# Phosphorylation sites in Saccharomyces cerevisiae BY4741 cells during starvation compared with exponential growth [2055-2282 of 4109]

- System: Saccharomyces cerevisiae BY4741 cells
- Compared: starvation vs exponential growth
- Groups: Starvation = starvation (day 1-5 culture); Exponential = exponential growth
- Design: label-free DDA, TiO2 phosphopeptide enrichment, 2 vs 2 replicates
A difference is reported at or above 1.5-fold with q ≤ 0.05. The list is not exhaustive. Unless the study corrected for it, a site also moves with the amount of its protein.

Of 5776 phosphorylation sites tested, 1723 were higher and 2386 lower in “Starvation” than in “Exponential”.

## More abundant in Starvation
gene	site	accession	factor	replicates agreeing
MSS4	S269	P38994	5×	2/2
SRP101	S239	P32916	5×	2/2
SAP155	S58	P43612	5×	2/2
YRO2	S302	P38079	5×	2/2
SEC53	S2	P07283	5×	2/2
TDH3	T182	P00359	4.9×	2/2
CRN1	S463	Q06440	4.9×	2/2
BFR1	S369	P38934	4.9×	2/2
LST4	S401	P34239	4.9×	2/2
SFL1	T595	P20134	4.9×	2/2
MAK11	S376	P20484	4.9×	2/2
MIL1	S435	P43564	4.9×	2/2
SKY1	S414	Q03656	4.9×	2/2
YNL247W	S326	P53852	4.9×	2/2
SEC3	T321	P33332	4.9×	2/2
AIM21	S119	P40563	4.9×	2/2
YLR419W	S9	Q06698	4.8×	2/2
PKH2	S51	Q12236	4.8×	2/2
BUL2	S68	Q03758	4.8×	2/2
SUP45	S350	P12385	4.8×	2/2
KIN4	S482	Q01919	4.8×	2/2
SYP1	S390	P25623	4.8×	2/2
SLN1	S441	P39928	4.8×	2/2
CRP1	T182	P38845	4.8×	2/2
VPS17	S544	P32913	4.8×	2/2
AIM3	T805	P38266	4.8×	2/2
XRN1	S1329	P22147	4.7×	2/2
HSP12	S59	P22943	4.7×	2/2
NPR1	S45	P22211	4.7×	2/2
RGC1	S866	Q06108	4.7×	2/2
ATG1	S390	P53104	4.7×	2/2
YMR102C	S709	Q03177	4.7×	2/2
UBP1	S555	P25037	4.7×	2/2
NOC2	S70	P39744	4.6×	2/2
SKY1	S410	Q03656	4.6×	2/2
MAM3	T519	Q12296	4.6×	2/2
PAM1	S711	P37304	4.6×	2/2
SLA1	S799	P32790	4.6×	2/2
SPT6	S295	P23615	4.6×	2/2
SPT2	S126	P06843	4.6×	2/2
SGN1	S229	P40561	4.6×	2/2
IOC2	S451	Q12072	4.6×	2/2
EAP1	S327	P36041	4.6×	2/2
HOS4	S698	P40480	4.6×	2/2
EGD1	T151	Q02642	4.6×	2/2
GVP36	S145	P40531	4.6×	2/2
XRN1	S1467	P22147	4.6×	2/2
PIL1	S41	P53252	4.6×	2/2
ENO2	S55	P00925	4.5×	2/2
GIP4	S601	P39732	4.5×	2/2
BUR2	S24	Q05949	4.5×	2/2
SEG1	S238	Q04279	4.5×	2/2
PTK2	T56	P47116	4.5×	2/2
BOI2	S534	P39969	4.5×	2/2
TPM1	S195	P17536	4.5×	2/2
YHR097C	T225	P38809	4.5×	2/2
CDC37	S17	P06101	4.5×	2/2
PAF1	T422	P38351	4.5×	2/2
FAR11	S18	P53917	4.5×	2/2
PKH1	S511	Q03407	4.5×	2/2
SAP155	S643	P43612	4.5×	2/2
ROM2	S388	P51862	4.5×	2/2
SEC16	S144	P48415	4.5×	2/2
TGL1	S462	P34163	4.5×	2/2
CMK1	S418	P27466	4.5×	2/2
HOS4	T700	P40480	4.5×	2/2
ATG11	S613	Q12527	4.4×	2/2
PGK1	S413	P00560	4.4×	2/2
YNL035C	S351	P53962	4.4×	2/2
GCD6	S449	P32501	4.4×	2/2
SIN3	S33	P22579	4.4×	2/2
NPR1	S353	P22211	4.4×	2/2
AIM3	S859	P38266	4.4×	2/2
SEG2	S866	P34250	4.4×	2/2
TPS3	S181	P38426	4.4×	2/2
MPT5	S834	P39016	4.4×	2/2
SSN2	S352	P38931	4.4×	2/2
HSP26	S208	P15992	4.4×	2/2
HEL2	S53	Q05580	4.4×	2/2
GIS4	S304	Q04233	4.4×	2/2
XRS2	S741	P33301	4.4×	2/2
OCA6	S211	Q12454	4.4×	2/2
SUI3	T116	P09064	4.4×	2/2
SKY1	S445	Q03656	4.4×	2/2
SEG1	S545	Q04279	4.4×	2/2
RCN2	S188	Q12044	4.4×	2/2
MIG1	S311	P27705	4.4×	2/2
PUF4	S285	P25339	4.3×	2/2
KIN82	S269	P25341	4.3×	2/2
MOB2	S41	P43563	4.3×	2/2
YIL002W-A	T5	Q3E7Z5	4.3×	2/2
VPS35	S846	P34110	4.3×	2/2
REB1	S357	P21538	4.3×	2/2
CDC33	T22	P07260	4.3×	2/2
AKL1	S420	P38080	4.3×	2/2
YFR016C	S975	P43597	4.3×	2/2
FAB1	S1713	P34756	4.3×	2/2
NOB1	S364	Q08444	4.3×	2/2
PMA1	S911	P05030	4.3×	2/2
SIC1	T33	P38634	4.3×	2/2
GTS1	T249	P40956	4.3×	2/2
IES5	T124	P40060	4.3×	2/2
YPK2	S70	P18961	4.3×	2/2
AFT1	S612	P22149	4.3×	2/2
BNA1	S176	P47096	4.3×	2/2
ENT1	T366	Q12518	4.3×	2/2
RTS1	S236	P38903	4.3×	2/2
PFK1	S192	P16861	4.3×	2/2
SBE22	S305	P38814	4.3×	2/2
ADE12	S143	P80210	4.3×	2/2
FYV10	S399	P40492	4.3×	2/2
SLF1	S42	Q12034	4.3×	2/2
PBS2	S41	P08018	4.3×	2/2
CDC48	T735	P25694	4.3×	2/2

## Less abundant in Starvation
gene	residue	protein id	factor	replicates agreeing
NSG2	S93	P53898	4.7×	2/2
MOB1	S36	P40484	4.7×	2/2
MNR2	S175	P35724	4.7×	2/2
JSN1	S954	P47135	4.7×	2/2
DSF2	S391	P38213	4.7×	2/2
SGT1	S171	Q08446	4.7×	2/2
SLA1	T488	P32790	4.7×	2/2
SEC16	S1986	P48415	4.6×	2/2
VPS74	S14	Q06385	4.6×	2/2
PMT2	S38	P31382	4.6×	2/2
PTK2	S755	P47116	4.6×	2/2
MAK21	S710	Q12176	4.6×	2/2
OSH2	S422	Q12451	4.6×	2/2
ASK10	T808	P48361	4.6×	2/2
PAR32	S138	Q12515	4.6×	2/2
ESF1	S225	Q06344	4.6×	2/2
FPK1	T155	P53739	4.6×	2/2
AVT4	S165	P50944	4.6×	2/2
SYP1	S264 and/or S267	P25623	4.6×	2/2
MAK21	S80	Q12176	4.6×	2/2
SPC29	T18	P33419	4.6×	2/2
ALY1	S569	P36117	4.6×	2/2
DSF2	S504	P38213	4.6×	2/2
VIP1	S1107	Q06685	4.6×	2/2
RRB1	S5	Q04225	4.6×	2/2
YGR130C	S328	P53278	4.6×	2/2
CDC15	S309	P27636	4.5×	2/2
PDC1	T353	P06169	4.5×	2/2
MPP10	S177	P47083	4.5×	2/2
RGT1	S492 and/or S495	P32862	4.5×	2/2
MUK1	S67	Q02866	4.5×	2/2
SKT5	S563	P34226	4.5×	2/2
BCK1	S19 and/or S22	Q01389	4.5×	2/2
KIN2	S743	P13186	4.5×	2/2
ATG1	S635	P53104	4.5×	2/2
ESC2	S71	Q06340	4.5×	2/2
IGO2	S106	Q9P305	4.5×	2/2
SEC18	S226	P18759	4.5×	2/2
NTE1	S300	Q04958	4.5×	2/2
SMI1	S381	P32566	4.5×	2/2
YSP2	S535	Q06681	4.4×	2/2
ASK10	S985	P48361	4.4×	2/2
PKC1	S761	P24583	4.4×	2/2
SFB3	S105	P38810	4.4×	2/2
HLJ1	S109	P48353	4.4×	2/2
UTP14	S151	Q04500	4.4×	2/2
KSP1	S529	P38691	4.4×	2/2
TY2A-C	S424	P25383	4.4×	2/2
ASK10	S804	P48361	4.4×	2/2
KSP1	S419	P38691	4.4×	2/2
QDR2	S40	P40474	4.4×	2/2
CAF120	S812	P53836	4.4×	2/2
CWC24	S33	P53769	4.4×	2/2
SLI15	S427	P38283	4.4×	2/2
SEC16	T595	P48415	4.4×	2/2
IML2	S383	P47031	4.3×	2/2
APM4	S180	Q99186	4.3×	2/2
RTG3	S230	P38165	4.3×	2/2
LCP5	S157 and/or S162 and/or S163	P40079	4.3×	2/2
RPS16B	S15	P0CX52	4.3×	2/2
SFB3	S101	P38810	4.3×	2/2
SPC19	S116	Q03954	4.3×	2/2
OSH3	S452	P38713	4.3×	2/2
RPS7B	T117	P48164	4.3×	2/2
GLN3	S552	P18494	4.3×	2/2
SEC16	S759	P48415	4.3×	2/2
RPP1A	S96	P05318	4.3×	2/2
PRT1	S61	P06103	4.3×	2/2
PIB2	S381	P53191	4.3×	2/2
NUM1	S2545	Q00402	4.3×	2/2
RQC1	S64	Q05468	4.3×	2/2
YSC84	S311	P32793	4.3×	2/2
SPC105	S380	P53148	4.3×	2/2
NUD1	S140	P32336	4.3×	2/2
YGR126W	T93	P53274	4.3×	2/2
SEC16	S1617	P48415	4.3×	2/2
ECM3	S312	Q99252	4.3×	2/2
BUD9	S186 and/or S189	P53226	4.3×	2/2
RCN2	S255	Q12044	4.3×	2/2
RCK2	S46	P38623	4.3×	2/2
CIN5	S99	P40917	4.3×	2/2
GGA1	S378	Q06336	4.3×	2/2
RCK2	S50	P38623	4.2×	2/2
PDR1	S942	P12383	4.2×	2/2
RPP2B	S100	P02400	4.2×	2/2
YMR124W	S586	P39523	4.2×	2/2
IZH2	S10	Q12442	4.2×	2/2
BEM3	T388	P32873	4.2×	2/2
YTA6	S402	P40328	4.2×	2/2
MNR2	S461	P35724	4.2×	2/2
SLI15	S489	P38283	4.2×	2/2
SPC24	T130	Q04477	4.2×	2/2
UTP8	S150	P53276	4.2×	2/2
DIG1	S269	Q03063	4.2×	2/2
HAL5	S60	P38970	4.2×	2/2
BPT1	S931	P14772	4.2×	2/2
BBC1	S166	P47068	4.2×	2/2
ALE1	S610	Q08548	4.2×	2/2
NOP8	S239	Q08287	4.2×	2/2
SMY2	S125	P32909	4.2×	2/2
MLF3	S322	P32047	4.2×	2/2
RLM1	S164	Q12224	4.2×	2/2
UFD1	S354	P53044	4.1×	2/2
SLG1	S323	P54867	4.1×	2/2
ALR1	S185	Q08269	4.1×	2/2
SSK1	S110	Q07084	4.1×	2/2
LIA1	S281	P47120	4.1×	2/2
KEL1	S20	P38853	4.1×	2/2
UAF30	S218	Q08747	4.1×	2/2
RTN1	T186	Q04947	4.1×	2/2
LYS20	S401	P48570	4.1×	2/2
BSC6	S37	Q08280	4.1×	2/2
DIG2	S84	Q03373	4.1×	2/2
TPS3	S235	P38426	4.1×	2/2